## LOC100805784, Glycosyltransferase, Glycine max

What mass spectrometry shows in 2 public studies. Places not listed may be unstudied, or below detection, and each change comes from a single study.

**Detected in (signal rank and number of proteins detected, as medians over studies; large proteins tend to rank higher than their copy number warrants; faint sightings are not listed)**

  root — rank 590 of 5500 (1 study)
  radicle — rank 2000 of 3100 (1 study)

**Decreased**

  radicles of germinating soybean seeds | 50 mM CaCl2 vs water | 3x (n=3)